**ubiquitin-conjugating enzyme E2, putative (Tb927.2.2460), Trypanosoma brucei**

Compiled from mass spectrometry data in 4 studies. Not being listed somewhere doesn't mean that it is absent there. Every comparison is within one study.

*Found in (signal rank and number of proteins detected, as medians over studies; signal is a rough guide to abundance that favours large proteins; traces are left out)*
- cultured cells; #1600 of 3700 (2 studies, 1500 to 1700)
- bloodstream form; #2000 of 3900 (1 study)

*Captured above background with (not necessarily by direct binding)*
- Y14-TurboID pull-down vs parental control [streptavidin pull-downs from soluble fraction of Trypanosoma brucei procyclic cells]: quantified only in Y14 (n=2)